**Negative-mode lipid profile of the OS24 canine cancer cell line [1-169 of 338]**

The OS24 line comes from a canine tumour cell line panel. It was cultured in RPMI with fetal bovine serum and analysed by reversed-phase LC-MS in negative ion mode after a methyl-tert-butyl ether extraction. Lipid composition, particularly the polyunsaturated fatty acid content of phospholipids, was measured because it shapes how readily cells undergo ferroptosis.

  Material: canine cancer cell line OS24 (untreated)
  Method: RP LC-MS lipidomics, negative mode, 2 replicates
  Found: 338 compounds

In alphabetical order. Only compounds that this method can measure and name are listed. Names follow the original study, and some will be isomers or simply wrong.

| Metabolite | Seen in |
| --- | --- |
| Arachidonic acid | 2/2 |
| CL 16:0_16:0_18:1_18:1 | 2/2 |
| CL 16:0_16:0_18:1_20:4 (tentative) | 1/2 |
| CL 16:0_16:1_16:1_18:1 (tentative) | 1/2 |
| CL 16:0_16:1_16:1_22:6 (tentative) | 2/2 |
| CL 16:0_16:1_18:1_18:1 | 2/2 |
| CL 16:0_16:1_18:1_20:4 (tentative) | 1/2 |
| CL 16:0_18:0_18:1_18:1 | 1/2 |
| CL 16:0_18:1_18:1_18:1 | 2/2 |
| CL 16:1_16:1_16:1_18:1 (tentative) | 2/2 |
| CL 16:1_16:1_18:1_18:1 | 2/2 |
| CL 16:1_16:1_18:1_18:2 | 2/2 |
| CL 16:1_16:1_18:1_20:4 (tentative) | 2/2 |
| CL 16:1_16:1_18:1_22:4 (tentative) | 2/2 |
| CL 16:1_18:1_18:1_18:1 | 2/2 |
| CL 16:1_18:1_18:1_18:2 | 2/2 |
| CL 16:1_18:1_18:2_18:2 | 2/2 |
| CL 16:1_18:1_18:2_20:4 | 2/2 |
| CL 18:1_18:1_18:1_18:1 | 2/2 |
| CL 18:1_18:1_18:1_18:2 | 2/2 |
| CL 18:1_18:1_18:2_18:2 | 2/2 |
| CL 18:1_18:1_18:2_20:4 (tentative) | 2/2 |
| CL 18:1_18:2_18:2_18:2 | 2/2 |
| CL 18:1_18:2_18:2_20:4 | 2/2 |
| DHA | 2/2 |
| Eicosatrienoic acid | 2/2 |
| Eicosenoic acid | 2/2 |
| EPA | 2/2 |
| FA 16:1 | 2/2 |
| FA 18:1 | 2/2 |
| FA 18:2 | 2/2 |
| FA 20:2 | 2/2 |
| FA 22:4 | 2/2 |
| LPC 16:0 | 2/2 |
| LPC 16:1 | 2/2 |
| LPC 18:0 | 2/2 |
| LPC 18:1 | 2/2 |
| LPE 16:0 | 2/2 |
| LPE 16:1 | 2/2 |
| LPE 18:0 | 2/2 |
| LPE 18:1 | 2/2 |
| LPE 20:2 | 2/2 |
| LPE 20:4 | 2/2 |
| LPE 22:4 | 2/2 |
| LPE 22:5 | 2/2 |
| LPE 24:1 | 2/2 |
| LPE O-18:1 | 2/2 |
| LPE P-16:0 | 2/2 |
| LPE P-20:0 | 2/2 |
| LPG 16:0 | 2/2 |
| LPG 18:1 | 2/2 |
| LPG 22:6 | 2/2 |
| LPI 18:0 | 2/2 |
| LPI 18:1 | 2/2 |
| LPI 20:3 | 2/2 |
| LPI 20:4 | 2/2 |
| LPS 18:1 | 2/2 |
| Palmitic acid | 2/2 |
| PC 14:0_14:0 | 2/2 |
| PC 14:0_14:1 | 2/2 |
| PC 14:0_15:0 | 2/2 |
| PC 14:0_16:0 | 2/2 |
| PC 14:0_16:1 | 2/2 |
| PC 14:1_16:1 | 2/2 |
| PC 14:1_20:4 | 2/2 |
| PC 15:0_16:0 | 2/2 |
| PC 15:0_16:1 | 2/2 |
| PC 15:1_16:1 | 2/2 |
| PC 15:1_18:2 | 2/2 |
| PC 16:0_16:0 | 2/2 |
| PC 16:0_16:1 | 2/2 |
| PC 16:0_17:1 | 2/2 |
| PC 16:0_18:0 | 2/2 |
| PC 16:0_18:1 | 2/2 |
| PC 16:0_18:3 | 2/2 |
| PC 16:0_20:0 | 2/2 |
| PC 16:0_20:3 | 2/2 |
| PC 16:0_20:4 | 2/2 |
| PC 16:0_20:5 | 2/2 |
| PC 16:0_22:1 | 2/2 |
| PC 16:0_22:6 | 2/2 |
| PC 16:0_24:0 | 2/2 |
| PC 16:0_24:1 | 2/2 |
| PC 16:0_26:0 | 2/2 |
| PC 16:1_16:1 | 2/2 |
| PC 16:1_17:1 | 2/2 |
| PC 16:1_18:1 | 2/2 |
| PC 16:1_18:2 | 2/2 |
| PC 16:1_18:3 | 2/2 |
| PC 16:1_20:4 | 2/2 |
| PC 16:1_20:5 | 2/2 |
| PC 16:1_22:6 | 2/2 |
| PC 17:0_18:0 | 2/2 |
| PC 17:1_18:1 | 2/2 |
| PC 17:1_20:2 | 2/2 |
| PC 17:1_20:4 | 2/2 |
| PC 18:0_18:1 | 2/2 |
| PC 18:0_18:3 | 2/2 |
| PC 18:0_18:4 | 2/2 |
| PC 18:0_20:4 | 2/2 |
| PC 18:0_20:5 | 2/2 |
| PC 18:0_22:3 | 2/2 |
| PC 18:0_22:4 | 2/2 |
| PC 18:0_22:5 | 2/2 |
| PC 18:0_22:6 | 2/2 |
| PC 18:0_24:4 | 2/2 |
| PC 18:1_18:1 | 2/2 |
| PC 18:1_18:2 | 2/2 |
| PC 18:1_19:0 | 2/2 |
| PC 18:1_19:1 | 2/2 |
| PC 18:1_20:1 | 2/2 |
| PC 18:1_20:2 | 2/2 |
| PC 18:1_20:4 | 2/2 |
| PC 18:1_20:5 | 2/2 |
| PC 18:1_22:1 | 2/2 |
| PC 18:1_22:2 | 2/2 |
| PC 18:1_22:4 | 2/2 |
| PC 18:1_22:5 | 2/2 |
| PC 18:1_22:6 | 2/2 |
| PC 18:1_24:0 | 2/2 |
| PC 18:1_24:1 | 2/2 |
| PC 18:1_24:2 | 2/2 |
| PC 19:0_20:2 | 2/2 |
| PC 20:1_20:3 | 2/2 |
| PC 20:3_20:4 | 2/2 |
| PC 20:4_20:4 | 2/2 |
| PC 20:4_22:5 | 2/2 |
| PC 20:4_22:6 | 2/2 |
| PC O-16:0/14:0 | 2/2 |
| PC O-16:0/16:0 | 2/2 |
| PC O-16:0/16:1 | 2/2 |
| PC O-16:0/20:4 | 2/2 |
| PC O-16:0/22:1 | 2/2 |
| PC O-16:1/18:1 | 2/2 |
| PC O-18:0/16:0 | 2/2 |
| PC O-18:0/18:1 | 2/2 |
| PC O-18:0/20:4 | 2/2 |
| PC O-18:0/22:1 | 2/2 |
| PC O-18:0/22:4 | 2/2 |
| PC O-18:1/16:0 | 2/2 |
| PC O-18:1/16:1 | 2/2 |
| PC O-18:1/20:4 | 2/2 |
| PC O-20:0/16:0 | 2/2 |
| PC O-22:0/16:0 | 2/2 |
| PC P-16:0/16:0 | 2/2 |
| PC P-16:0/20:4 | 2/2 |
| PC P-16:1/18:1 | 2/2 |
| PC P-16:1/20:4 | 2/2 |
| PC P-16:1/22:4 | 2/2 |
| PC P-18:1/20:4 | 2/2 |
| PE 14:0_16:0 | 2/2 |
| PE 14:0_16:1 | 2/2 |
| PE 14:0_20:4 | 2/2 |
| PE 16:0/16:0 | 2/2 |
| PE 16:0_16:1 | 2/2 |
| PE 16:0_17:1 | 2/2 |
| PE 16:0_18:0 | 2/2 |
| PE 16:0_18:1 | 2/2 |
| PE 16:0_18:3 | 2/2 |
| PE 16:0_20:3 | 2/2 |
| PE 16:0_20:4 | 2/2 |
| PE 16:0_20:5 | 2/2 |
| PE 16:0_22:6 | 2/2 |
| PE 16:1_16:1 | 2/2 |
| PE 16:1_17:1 | 2/2 |
| PE 16:1_18:1 | 2/2 |
| PE 16:1_18:2 | 2/2 |
| PE 16:1_20:3 | 2/2 |
| PE 16:1_20:4 | 2/2 |

This line yields a broad set of cardiolipins, including species with saturated 16:0 chains alongside the common 16:1/18:1/18:2 species. Several PE species pair very-long 24:0 chains with polyunsaturated partners (for example PE 20:4_24:0 and PE 22:6_24:0). Most assignments give unordered chain compositions, not confirmed positional structures.